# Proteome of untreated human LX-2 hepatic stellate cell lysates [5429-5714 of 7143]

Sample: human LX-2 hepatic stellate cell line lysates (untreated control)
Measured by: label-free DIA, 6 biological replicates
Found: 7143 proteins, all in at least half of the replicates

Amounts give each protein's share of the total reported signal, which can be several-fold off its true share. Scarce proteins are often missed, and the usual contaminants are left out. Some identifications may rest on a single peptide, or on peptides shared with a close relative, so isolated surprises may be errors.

| rank | gene name | description | share (ppm) | detected in |
| --- | --- | --- | --- | --- |
| 5429 | FIGNL1 | Fidgetin-like protein 1 | 13 | 6/6 |
| 5430 | MSTO1 | Protein misato homolog 1 | 13 | 6/6 |
| 5431 | PLSCR4 | Phospholipid scramblase 4 | 13 | 6/6 |
| 5432 | GLYR1 | Cytokine-like nuclear factor N-PAC | 12 | 6/6 |
| 5433 | CDC34 | Ubiquitin-conjugating enzyme E2 R1 | 12 | 5/6 |
| 5434 | TRIM11 | E3 ubiquitin-protein ligase TRIM11 | 12 | 6/6 |
| 5435 | RPS6KA5 | Ribosomal protein S6 kinase alpha-5 | 12 | 6/6 |
| 5436 | NCS1 | Neuronal calcium sensor 1 | 12 | 6/6 |
| 5437 | DDA1 | DET1- and DDB1-associated protein 1 | 12 | 6/6 |
| 5438 | TAB2 | TGF-beta-activated kinase 1 and MAP3K7-binding protein 2 | 12 | 6/6 |
| 5439 | MCAT | Malonyl-CoA-acyl carrier protein transacylase, mitochondrial | 12 | 6/6 |
| 5440 | PHKA2 | Phosphorylase b kinase regulatory subunit alpha, liver isoform | 12 | 6/6 |
| 5441 | NDUFA3 | NADH dehydrogenase [ubiquinone] 1 alpha subcomplex subunit 3 | 12 | 6/6 |
| 5442 | ZNF511 | Zinc finger protein 511 | 12 | 6/6 |
| 5443 | IREB2 | Iron-responsive element-binding protein 2 | 12 | 6/6 |
| 5444 | ARHGAP5 | Rho GTPase-activating protein 5 | 12 | 6/6 |
| 5445 | ICE2 | Little elongation complex subunit 2 | 12 | 5/6 |
| 5446 | INO80 | Chromatin-remodeling ATPase INO80 | 12 | 6/6 |
| 5447 | CTBS | Di-N-acetylchitobiase | 12 | 5/6 |
| 5448 | FDX2 | Ferredoxin-2, mitochondrial | 12 | 6/6 |
| 5449 | SERPINE2 | Glia-derived nexin | 12 | 6/6 |
| 5450 | RSF1 | Remodeling and spacing factor 1 | 12 | 6/6 |
| 5451 | AGFG2 | Arf-GAP domain and FG repeat-containing protein 2 | 12 | 6/6 |
| 5452 | APAF1 | Apoptotic protease-activating factor 1 | 12 | 6/6 |
| 5453 | CRYBG1 | Beta/gamma crystallin domain-containing protein 1 | 12 | 6/6 |
| 5454 | CCDC85C | Coiled-coil domain-containing protein 85C | 12 | 6/6 |
| 5455 | DNAJC19 | Mitochondrial import inner membrane translocase subunit TIM14 | 12 | 6/6 |
| 5456 | UBTD2 | Ubiquitin domain-containing protein 2 | 12 | 6/6 |
| 5457 | STRADA | STE20-related kinase adapter protein alpha | 12 | 6/6 |
| 5458 | PANK3 | Pantothenate kinase 3 | 12 | 6/6 |
| 5459 | FBXO21 | F-box only protein 21 | 12 | 6/6 |
| 5460 | LGALS8 | Galectin-8 | 12 | 6/6 |
| 5461 | TMOD1 | Tropomodulin-1 | 12 | 6/6 |
| 5462 | C2orf69 | Mitochondrial protein C2orf69 | 12 | 6/6 |
| 5463 | WDFY2 | WD repeat and FYVE domain-containing protein 2 | 12 | 6/6 |
| 5464 | FKRP | Ribitol 5-phosphate transferase FKRP | 12 | 6/6 |
| 5465 | TSR3 | 18S rRNA aminocarboxypropyltransferase | 12 | 6/6 |
| 5466 | GABPB1 | GA-binding protein subunit beta-1 | 12 | 5/6 |
| 5467 | ANKRD27 | Ankyrin repeat domain-containing protein 27 | 12 | 6/6 |
| 5468 | HPS6 | BLOC-2 complex member HPS6 | 12 | 6/6 |
| 5469 | FKBP11 | Peptidyl-prolyl cis-trans isomerase FKBP11 | 12 | 6/6 |
| 5470 | GTPBP10 | GTP-binding protein 10 | 12 | 6/6 |
| 5471 | GORASP1 | Golgi reassembly-stacking protein 1 | 12 | 6/6 |
| 5472 | CIC | Protein capicua homolog | 12 | 6/6 |
| 5473 | CTNNAL1 | Alpha-catulin | 12 | 6/6 |
| 5474 | C1orf174 | UPF0688 protein C1orf174 | 12 | 6/6 |
| 5475 | PNO1 | RNA-binding protein PNO1 | 12 | 6/6 |
| 5476 | TMEM223 | Transmembrane protein 223 | 12 | 6/6 |
| 5477 | UTP25 | U3 small nucleolar RNA-associated protein 25 homolog | 12 | 6/6 |
| 5478 | LIG4 | DNA ligase 4 | 12 | 6/6 |
| 5479 | CDC45 | Cell division control protein 45 homolog | 12 | 6/6 |
| 5480 | TLE3 | Transducin-like enhancer protein 3 | 12 | 6/6 |
| 5481 | DMAC2L | ATP synthase subunit s, mitochondrial | 12 | 6/6 |
| 5482 | POLR1B | DNA-directed RNA polymerase I subunit RPA2 | 12 | 6/6 |
| 5483 | RBM19 | Probable RNA-binding protein 19 | 12 | 6/6 |
| 5484 | RASA3 | Ras GTPase-activating protein 3 | 12 | 6/6 |
| 5485 | DHX37 | Probable ATP-dependent RNA helicase DHX37 | 12 | 6/6 |
| 5486 | PARP10 | Protein mono-ADP-ribosyltransferase PARP10 | 12 | 6/6 |
| 5487 | SLC39A1 | Zinc transporter ZIP1 | 12 | 6/6 |
| 5488 | ADD2 | Beta-adducin | 12 | 6/6 |
| 5489 | RBM5 | RNA-binding protein 5 | 12 | 6/6 |
| 5490 | CENPS | Centromere protein S | 12 | 6/6 |
| 5491 | GCFC2 | Intron Large complex component GCFC2 | 12 | 6/6 |
| 5492 | PEX1 | Peroxisomal ATPase PEX1 | 12 | 6/6 |
| 5493 | MAP1LC3B2/MAP1LC3B | Microtubule-associated protein 1 light chain 3 beta 2 | 12 | 6/6 |
| 5494 | RBSN | Rabenosyn-5 | 12 | 6/6 |
| 5495 | GNG4 | Guanine nucleotide-binding protein G(I)/G(S)/G(O) subunit gamma-4 | 12 | 6/6 |
| 5496 | ASDURF | ASNSD1 upstream open reading frame protein | 12 | 6/6 |
| 5497 | STARD4 | StAR-related lipid transfer protein 4 | 12 | 6/6 |
| 5498 | SYNGR3 | Synaptogyrin-3 | 12 | 6/6 |
| 5499 | DUS3L | tRNA-dihydrouridine(47) synthase [NAD(P)(+)]-like | 12 | 6/6 |
| 5500 | HSF1 | Heat shock factor protein 1 | 12 | 6/6 |
| 5501 | STAG1 | Cohesin subunit SA-1 | 12 | 6/6 |
| 5502 | MORC3 | MORC family CW-type zinc finger protein 3 | 12 | 6/6 |
| 5503 | GOLGA5 | Golgin subfamily A member 5 | 12 | 6/6 |
| 5504 | WLS | Protein wntless homolog | 12 | 6/6 |
| 5505 | KLHDC4 | Kelch domain-containing protein 4 | 12 | 6/6 |
| 5506 | WASHC2C | WASH complex subunit 2C | 12 | 6/6 |
| 5507 | GPRC5B | G-protein coupled receptor family C group 5 member B | 12 | 6/6 |
| 5508 | CRELD1 | Protein disulfide isomerase CRELD1 | 12 | 6/6 |
| 5509 | MED29 | Mediator of RNA polymerase II transcription subunit 29 | 12 | 6/6 |
| 5510 | SUPT4H1 | Transcription elongation factor SPT4 | 12 | 5/6 |
| 5511 | AP4M1 | AP-4 complex subunit mu-1 | 12 | 6/6 |
| 5512 | SMG7 | Nonsense-mediated mRNA decay factor SMG7 | 12 | 6/6 |
| 5513 | OXSM | 3-oxoacyl-[acyl-carrier-protein] synthase, mitochondrial | 12 | 6/6 |
| 5514 | TRMT10A | tRNA methyltransferase 10 homolog A | 12 | 5/6 |
| 5515 | GPATCH4 | G patch domain-containing protein 4 | 12 | 6/6 |
| 5516 | SOD3 | Extracellular superoxide dismutase [Cu-Zn] | 12 | 5/6 |
| 5517 | ATP2B2 | Plasma membrane calcium-transporting ATPase 2 | 12 | 6/6 |
| 5518 | INTS6 | Integrator complex subunit 6 | 12 | 6/6 |
| 5519 | POC5 | Centrosomal protein POC5 | 12 | 6/6 |
| 5520 | PEAK1 | Inactive tyrosine-protein kinase PEAK1 | 12 | 6/6 |
| 5521 | GTPBP4 | GTP-binding protein 4 | 12 | 6/6 |
| 5522 | IGFBP6 | Insulin-like growth factor-binding protein 6 | 12 | 6/6 |
| 5523 | RIOX2 | Ribosomal oxygenase 2 | 12 | 6/6 |
| 5524 | HELZ | Probable helicase with zinc finger domain | 12 | 6/6 |
| 5525 | PTAR1 | Protein prenyltransferase alpha subunit repeat-containing protein 1 | 12 | 6/6 |
| 5526 | C1orf50 | Uncharacterized protein C1orf50 | 12 | 5/6 |
| 5527 | PLAUR | Urokinase plasminogen activator surface receptor | 12 | 6/6 |
| 5528 | APOL1 | Apolipoprotein L1 | 12 | 6/6 |
| 5529 | GSDMA | Gasdermin-A | 12 | 5/6 |
| 5530 | PKP2 | Plakophilin-2 | 12 | 6/6 |
| 5531 | ASPM | Abnormal spindle-like microcephaly-associated protein | 12 | 6/6 |
| 5532 | POLR3A | DNA-directed RNA polymerase III subunit RPC1 | 12 | 6/6 |
| 5533 | GGT7 | Glutathione hydrolase 7 | 12 | 6/6 |
| 5534 | FGFR1OP2 | FGFR1 oncogene partner 2 | 12 | 5/6 |
| 5535 | WARS2 | Tryptophan--tRNA ligase, mitochondrial | 12 | 6/6 |
| 5536 | CCP110 | Centriolar coiled-coil protein of 110 kDa | 12 | 6/6 |
| 5537 | TCF12 | Transcription factor 12 | 12 | 6/6 |
| 5538 | PEX6 | Peroxisomal ATPase PEX6 | 12 | 6/6 |
| 5539 | NUP160 | Nuclear pore complex protein Nup160 | 12 | 6/6 |
| 5540 | TMEM160 | Transmembrane protein 160 | 12 | 6/6 |
| 5541 | INTS10 | Integrator complex subunit 10 | 12 | 6/6 |
| 5542 | DYNC2I2 | Cytoplasmic dynein 2 intermediate chain 2 | 12 | 6/6 |
| 5543 | NDOR1 | NADPH-dependent diflavin oxidoreductase 1 | 12 | 6/6 |
| 5544 | SLU7 | Pre-mRNA-splicing factor SLU7 | 12 | 5/6 |
| 5545 | NKIRAS2 | NF-kappa-B inhibitor-interacting Ras-like protein 2 | 12 | 6/6 |
| 5546 | TMEM65 | Transmembrane protein 65 | 12 | 6/6 |
| 5547 | C1R | Complement C1r subcomponent | 12 | 6/6 |
| 5548 | TLCD3A | TLC domain-containing protein 3A | 12 | 6/6 |
| 5549 | IFRD2 | Interferon-related developmental regulator 2 | 12 | 6/6 |
| 5550 | GPATCH8 | G patch domain-containing protein 8 | 12 | 6/6 |
| 5551 | ZNF326 | DBIRD complex subunit ZNF326 | 12 | 5/6 |
| 5552 | NUDT16L1 | Tudor-interacting repair regulator protein | 11 | 6/6 |
| 5553 | CEMIP2 | Cell surface hyaluronidase CEMIP2 | 11 | 6/6 |
| 5554 | SAP30L | Histone deacetylase complex subunit SAP30L | 11 | 5/6 |
| 5555 | TMEM231 | Transmembrane protein 231 | 11 | 6/6 |
| 5556 | CLEC16A | Protein CLEC16A | 11 | 6/6 |
| 5557 | TYW5 | tRNA wybutosine-synthesizing protein 5 | 11 | 6/6 |
| 5558 | NLGN2 | Neuroligin-2 | 11 | 6/6 |
| 5559 | B4GALT1 | Beta-1,4-galactosyltransferase 1 | 11 | 6/6 |
| 5560 | MFSD1 | Lysosomal dipeptide transporter MFSD1 | 11 | 6/6 |
| 5561 | SLC35B1 | Solute carrier family 35 member B1 | 11 | 6/6 |
| 5562 | ZFYVE1 | Zinc finger FYVE domain-containing protein 1 | 11 | 6/6 |
| 5563 | KIAA0513 | Uncharacterized protein KIAA0513 | 11 | 5/6 |
| 5564 | KTI12 | Protein KTI12 homolog | 11 | 6/6 |
| 5565 | HECTD4 | Probable E3 ubiquitin-protein ligase HECTD4 | 11 | 6/6 |
| 5566 | AGAP1 | Arf-GAP with GTPase, ANK repeat and PH domain-containing protein 1 | 11 | 6/6 |
| 5567 | UIMC1 | BRCA1-A complex subunit RAP80 | 11 | 6/6 |
| 5568 | EDEM2 | ER degradation-enhancing alpha-mannosidase-like protein 2 | 11 | 6/6 |
| 5569 | CEP78 | Centrosomal protein of 78 kDa | 11 | 6/6 |
| 5570 | HERC1 | Probable E3 ubiquitin-protein ligase HERC1 | 11 | 6/6 |
| 5571 | BTN2A1 | Butyrophilin subfamily 2 member A1 | 11 | 6/6 |
| 5572 | MTMR10 | Myotubularin-related protein 10 | 11 | 6/6 |
| 5573 | FUT11 | GDP-fucose protein O-fucosyltransferase 4 | 11 | 6/6 |
| 5574 | LSM5 | U6 snRNA-associated Sm-like protein LSm5 | 11 | 6/6 |
| 5575 | LRRC8E | Volume-regulated anion channel subunit LRRC8E | 11 | 6/6 |
| 5576 | TSPAN6 | Tetraspanin-6 | 11 | 6/6 |
| 5577 | CCN2 | CCN family member 2 | 11 | 5/6 |
| 5578 | ELF1 | ETS-related transcription factor Elf-1 | 11 | 6/6 |
| 5579 | MALSU1 | Mitochondrial assembly of ribosomal large subunit protein 1 | 11 | 5/6 |
| 5580 | LYRM4 | LYR motif-containing protein 4 | 11 | 6/6 |
| 5581 | NCOA3 | Nuclear receptor coactivator 3 | 11 | 6/6 |
| 5582 | POMGNT1 | Protein O-linked-mannose beta-1,2-N-acetylglucosaminyltransferase 1 | 11 | 6/6 |
| 5583 | ZMYND8 | MYND-type zinc finger-containing chromatin reader ZMYND8 | 11 | 6/6 |
| 5584 | ABLIM3 | Actin-binding LIM protein 3 | 11 | 6/6 |
| 5585 | CIZ1 | Cip1-interacting zinc finger protein | 11 | 6/6 |
| 5586 | ANKRD52 | Serine/threonine-protein phosphatase 6 regulatory ankyrin repeat subunit C | 11 | 6/6 |
| 5587 | FERMT1 | Fermitin family homolog 1 | 11 | 6/6 |
| 5588 | NDST1 | Bifunctional heparan sulfate N-deacetylase/N-sulfotransferase 1 | 11 | 5/6 |
| 5589 | GAB1 | GRB2-associated-binding protein 1 | 11 | 5/6 |
| 5590 | SMYD4 | Protein-lysine N-methyltransferase SMYD4 | 11 | 6/6 |
| 5591 | ARHGEF12 | Rho guanine nucleotide exchange factor 12 | 11 | 6/6 |
| 5592 | C15orf40 | UPF0235 protein C15orf40 | 11 | 5/6 |
| 5593 | MED28 | Mediator of RNA polymerase II transcription subunit 28 | 11 | 6/6 |
| 5594 | ZNF148 | Zinc finger protein 148 | 11 | 6/6 |
| 5595 | COL8A1 | Collagen alpha-1(VIII) chain | 11 | 6/6 |
| 5596 | ZGPAT | Zinc finger CCCH-type with G patch domain-containing protein | 11 | 6/6 |
| 5597 | ERCC3 | General transcription and DNA repair factor IIH helicase/translocase subunit XPB | 11 | 6/6 |
| 5598 | SURF2 | Surfeit locus protein 2 | 11 | 6/6 |
| 5599 | VPS8 | Vacuolar protein sorting-associated protein 8 homolog | 11 | 6/6 |
| 5600 | PAK1IP1 | p21-activated protein kinase-interacting protein 1 | 11 | 6/6 |
| 5601 | TRIM2 | Tripartite motif-containing protein 2 | 11 | 6/6 |
| 5602 | COL4A1 | Collagen alpha-1(IV) chain | 11 | 6/6 |
| 5603 | ARB2A | Cotranscriptional regulator ARB2A | 11 | 6/6 |
| 5604 | HDAC8 | Histone deacetylase 8 | 11 | 6/6 |
| 5605 | AKTIP | AKT-interacting protein | 11 | 6/6 |
| 5606 | NAA16 | N-alpha-acetyltransferase 16, NatA auxiliary subunit | 11 | 6/6 |
| 5607 | EP400P1 | Putative EP400-like protein | 11 | 6/6 |
| 5608 | MTERF4 | Transcription termination factor 4, mitochondrial | 11 | 6/6 |
| 5609 | GKAP1 | G kinase-anchoring protein 1 | 11 | 6/6 |
| 5610 | UBR2 | E3 ubiquitin-protein ligase UBR2 | 11 | 6/6 |
| 5611 | SLITRK5 | SLIT and NTRK-like protein 5 | 11 | 6/6 |
| 5612 | Mgu | Uroporphyrinogen-III synthase | 11 | 5/6 |
| 5613 | TRMT13 | tRNA:m(4)X modification enzyme TRM13 homolog | 11 | 6/6 |
| 5614 | SAMTOR | S-adenosylmethionine sensor upstream of mTORC1 | 11 | 6/6 |
| 5615 | PARP12 | Protein mono-ADP-ribosyltransferase PARP12 | 11 | 6/6 |
| 5616 | FKBP7 | Peptidyl-prolyl cis-trans isomerase FKBP7 | 11 | 5/6 |
| 5617 | TMT1A | Thiol S-methyltransferase TMT1A | 11 | 6/6 |
| 5618 | TRIM44 | Tripartite motif-containing protein 44 | 11 | 5/6 |
| 5619 | TCP11L1 | T-complex protein 11-like protein 1 | 11 | 6/6 |
| 5620 | AUH | Methylglutaconyl-CoA hydratase, mitochondrial | 11 | 6/6 |
| 5621 | SUMF1 | Formylglycine-generating enzyme | 11 | 6/6 |
| 5622 | TAOK2 | Serine/threonine-protein kinase TAO2 | 11 | 6/6 |
| 5623 | DCP1B | mRNA-decapping enzyme 1B | 11 | 6/6 |
| 5624 | FCHSD2 | F-BAR and double SH3 domains protein 2 | 11 | 6/6 |
| 5625 | OSMR | Oncostatin-M-specific receptor subunit beta | 11 | 6/6 |
| 5626 | FAM107B | Protein FAM107B | 11 | 5/6 |
| 5627 | SAPCD2 | Suppressor APC domain-containing protein 2 | 11 | 6/6 |
| 5628 | NHEJ1 | Non-homologous end-joining factor 1 | 11 | 6/6 |
| 5629 | ANAPC10 | Anaphase-promoting complex subunit 10 | 11 | 6/6 |
| 5630 | SHKBP1 | SH3KBP1-binding protein 1 | 11 | 6/6 |
| 5631 | EXT2 | Exostosin-2 | 11 | 5/6 |
| 5632 | GNL2 | Nucleolar GTP-binding protein 2 | 11 | 6/6 |
| 5633 | GK | Glycerol kinase | 11 | 6/6 |
| 5634 | USF1 | Upstream stimulatory factor 1 | 11 | 5/6 |
| 5635 | PCBP4 | Poly(rC)-binding protein 4 | 11 | 5/6 |
| 5636 | RAD54L2 | Helicase ARIP4 | 11 | 6/6 |
| 5637 | EML1 | Echinoderm microtubule-associated protein-like 1 | 11 | 6/6 |
| 5638 | CLK3 | Dual specificity protein kinase CLK3 | 11 | 6/6 |
| 5639 | KCTD12 | BTB/POZ domain-containing protein KCTD12 | 11 | 6/6 |
| 5640 | KIDINS220 | Kinase D-interacting substrate of 220 kDa | 11 | 6/6 |
| 5641 | SLMAP | Sarcolemmal membrane-associated protein | 11 | 6/6 |
| 5642 | CYB5R4 | Cytochrome b5 reductase 4 | 11 | 6/6 |
| 5643 | NVL | Nuclear valosin-containing protein-like | 11 | 6/6 |
| 5644 | WRAP73 | WD repeat-containing protein WRAP73 | 11 | 6/6 |
| 5645 | TRAPPC9 | Trafficking protein particle complex subunit 9 | 11 | 6/6 |
| 5646 | DTNBP1 | Dysbindin | 11 | 6/6 |
| 5647 | MAN1A2 | Mannosyl-oligosaccharide 1,2-alpha-mannosidase IB | 11 | 6/6 |
| 5648 | CYBRD1 | Plasma membrane ascorbate-dependent reductase CYBRD1 | 11 | 6/6 |
| 5649 | ESRRA | Steroid hormone receptor ERR1 | 11 | 5/6 |
| 5650 | TDP2 | Tyrosyl-DNA phosphodiesterase 2 | 11 | 6/6 |
| 5651 | KRI1 | Protein KRI1 homolog | 11 | 6/6 |
| 5652 | NUBPL | Iron-sulfur cluster transfer protein NUBPL | 11 | 6/6 |
| 5653 | BNIP3L | BCL2/adenovirus E1B 19 kDa protein-interacting protein 3-like | 11 | 6/6 |
| 5654 | TDP1 | Tyrosyl-DNA phosphodiesterase 1 | 11 | 6/6 |
| 5655 | UBL3 | Ubiquitin-like protein 3 | 11 | 6/6 |
| 5656 | SMAD1 | Mothers against decapentaplegic homolog 1 | 11 | 6/6 |
| 5657 | RAB9B | Ras-related protein Rab-9B | 11 | 6/6 |
| 5658 | SERPINB2 | Plasminogen activator inhibitor 2 | 11 | 6/6 |
| 5659 | TBP | TATA-box-binding protein | 11 | 6/6 |
| 5660 | VEGFC | Vascular endothelial growth factor C | 11 | 5/6 |
| 5661 | WASF1 | Actin-binding protein WASF1 | 11 | 5/6 |
| 5662 | PRORP | Mitochondrial ribonuclease P catalytic subunit | 11 | 6/6 |
| 5663 | TBC1D7 | TBC1 domain family member 7 | 11 | 6/6 |
| 5664 | PRCC | Proline-rich protein PRCC | 11 | 5/6 |
| 5665 | RFXANK | DNA-binding protein RFXANK | 11 | 5/6 |
| 5666 | KDELR1 | ER lumen protein-retaining receptor 1 | 11 | 6/6 |
| 5667 | SPHK1 | Sphingosine kinase 1 | 11 | 5/6 |
| 5668 | POLRMT | DNA-directed RNA polymerase, mitochondrial | 11 | 6/6 |
| 5669 | BTBD2 | BTB/POZ domain-containing protein 2 | 11 | 6/6 |
| 5670 | MET | Hepatocyte growth factor receptor | 11 | 6/6 |
| 5671 | SDE2 | Splicing regulator SDE2 | 11 | 6/6 |
| 5672 | ARHGAP10 | Rho GTPase-activating protein 10 | 11 | 6/6 |
| 5673 | RTKN | Rhotekin | 11 | 6/6 |
| 5674 | ACAD11 | Acyl-CoA dehydrogenase family member 11 | 11 | 6/6 |
| 5675 | WDR33 | pre-mRNA 3' end processing protein WDR33 | 11 | 6/6 |
| 5676 | UHRF2 | E3 ubiquitin-protein ligase UHRF2 | 11 | 6/6 |
| 5677 | DHTKD1 | 2-oxoadipate dehydrogenase complex component E1 | 11 | 6/6 |
| 5678 | DNAJC16 | DnaJ homolog subfamily C member 16 | 11 | 6/6 |
| 5679 | SAMD4A | Protein Smaug homolog 1 | 11 | 6/6 |
| 5680 | ULK1 | Serine/threonine-protein kinase ULK1 | 11 | 6/6 |
| 5681 | ATF7IP | Activating transcription factor 7-interacting protein 1 | 11 | 6/6 |
| 5682 | TGIF1 | Homeobox protein TGIF1 | 11 | 6/6 |
| 5683 | TFPI2 | Tissue factor pathway inhibitor 2 | 11 | 6/6 |
| 5684 | ING5 | Inhibitor of growth protein 5 | 11 | 5/6 |
| 5685 | S100A3 | Protein S100-A3 | 11 | 6/6 |
| 5686 | CRIM1 | Cysteine-rich motor neuron 1 protein | 11 | 6/6 |
| 5687 | CHTF18 | Chromosome transmission fidelity protein 18 homolog | 11 | 6/6 |
| 5688 | TMEM87B | Transmembrane protein 87B | 11 | 5/6 |
| 5689 | PDK3 | [Pyruvate dehydrogenase (acetyl-transferring)] kinase isozyme 3, mitochondrial | 11 | 6/6 |
| 5690 | RRN3 | RNA polymerase I-specific transcription initiation factor RRN3 | 11 | 6/6 |
| 5691 | ZNF211 | Zinc finger protein 211 | 10 | 5/6 |
| 5692 | ZFAND5 | AN1-type zinc finger protein 5 | 10 | 6/6 |
| 5693 | SNX29 | Sorting nexin-29 | 10 | 6/6 |
| 5694 | STING1 | Stimulator of interferon genes protein | 10 | 6/6 |
| 5695 | DPAGT1 | UDP-N-acetylglucosamine--dolichyl-phosphate N-acetylglucosaminephosphotransferase | 10 | 6/6 |
| 5696 | C1GALT1C1 | C1GALT1-specific chaperone 1 | 10 | 6/6 |
| 5697 | DDX28 | Probable ATP-dependent RNA helicase DDX28 | 10 | 6/6 |
| 5698 | INPP5B | Type II inositol 1,4,5-trisphosphate 5-phosphatase | 10 | 6/6 |
| 5699 | CD109 | CD109 antigen | 10 | 6/6 |
| 5700 | KSR1 | Kinase suppressor of Ras 1 | 10 | 6/6 |
| 5701 | KDELR3 | ER lumen protein-retaining receptor 3 | 10 | 6/6 |
| 5702 | GPR180 | Integral membrane protein GPR180 | 10 | 6/6 |
| 5703 | RRAGB | Ras-related GTP-binding protein B | 10 | 3/6 |
| 5704 | CBLL1 | E3 ubiquitin-protein ligase Hakai | 10 | 6/6 |
| 5705 | KLF16 | Krueppel-like factor 16 | 10 | 6/6 |
| 5706 | RPS6KB2 | Ribosomal protein S6 kinase beta-2 | 10 | 6/6 |
| 5707 | FAM234A | Protein FAM234A | 10 | 6/6 |
| 5708 | PCDHB16 | Protocadherin beta-16 | 10 | 6/6 |
| 5709 | CAMKK2 | Calcium/calmodulin-dependent protein kinase kinase 2 | 10 | 6/6 |
| 5710 | TMEM181 | Transmembrane protein 181 | 10 | 6/6 |
| 5711 | CDKN3 | Cyclin-dependent kinase inhibitor 3 | 10 | 6/6 |
| 5712 | LRRC1 | Leucine-rich repeat-containing protein 1 | 10 | 5/6 |
| 5713 | RNF5 | E3 ubiquitin-protein ligase RNF5 | 10 | 6/6 |
| 5714 | SCO2 | Protein SCO2 homolog, mitochondrial | 10 | 6/6 |